Title: Mus musculus Histamine H1 receptor (Hrh1)

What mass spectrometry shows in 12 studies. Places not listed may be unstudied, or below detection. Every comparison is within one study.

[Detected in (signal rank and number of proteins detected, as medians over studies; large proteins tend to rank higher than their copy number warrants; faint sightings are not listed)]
cortex	no. 3900 of 6700 (1 study)
hippocampus	no. 4600 of 6800 (1 study)
brain	no. 5600 of 9400 (3 studies, 4200 to 6000)
striatum	no. 5600 of 8800 (1 study)

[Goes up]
4 weeks vs 1 week of age, in brain of C57BL/6J mice: 3.3-fold (n=9)

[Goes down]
wild-type C. rodentium-attached cells (6 dpi) vs uninfected, in EpCAM+ colonic epithelial cells sorted from distal colon of C57BL/6 mice: 2.1-fold (n=3)
CRM12 C. rodentium-attached cells (6 dpi) vs uninfected, in EpCAM+ colonic epithelial cells sorted from distal colon of C57BL/6 mice: 2.1-fold (n=3)

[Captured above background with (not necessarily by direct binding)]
PSD95-TurboID in stratum radiatum vs control TurboID, in biotinylated proteins captured from hippocampal CA1 of mice: quantified only in Stratum radiatum (n=4)

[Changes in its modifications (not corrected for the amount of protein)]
S344 phosphorylation (P70174): EPO vs untreated, wild-type JAK2, in mouse Ba/F3 pro-B cells expressing JAK2: 1.7-fold lower (n=4)
S344 phosphorylation (P70174): ruxolitinib and EPO vs EPO alone, wild-type JAK2, in mouse Ba/F3 pro-B cells expressing JAK2: 2.4-fold higher (n=4)
S344 phosphorylation (P70174): quizartinib (24 h) vs untreated, in mouse Ba/F3 cells expressing FLT3-ITD with the insertion in the juxtamembrane domain: 1.8-fold higher (n=4)
S347 phosphorylation (P70174): EPO vs untreated, wild-type JAK2, in mouse Ba/F3 pro-B cells expressing JAK2: 1.7-fold lower (n=4)
S347 phosphorylation (P70174): ruxolitinib and EPO vs EPO alone, wild-type JAK2, in mouse Ba/F3 pro-B cells expressing JAK2: 2.4-fold higher (n=4)
S381 phosphorylation (P70174): pilocarpine-induced status epilepticus vs mock treatment, both 24 h after, diazepam given to both, in hippocampus of adult male C57BL/6N mice: 1.4-fold lower (n=4)
S381+S383 phosphorylation (P70174): TrkC D240A;D242A knock-in vs wild type, in hippocampus of 4-week-old mice: 1.4-fold higher (n=4)
S383 phosphorylation (P70174): pilocarpine-induced status epilepticus vs mock treatment, both 24 h after, diazepam given to both, in hippocampus of adult male C57BL/6N mice: 1.4-fold lower (n=4)
S397+S399 phosphorylation (P70174): TrkC D240A;D242A knock-in vs wild type, in cortex of 4-6 week-old mice: 1.4-fold higher (n=4)
T346 phosphorylation (P70174): ruxolitinib and EPO vs EPO alone, wild-type JAK2, in mouse Ba/F3 pro-B cells expressing JAK2: 3.1-fold higher (n=4)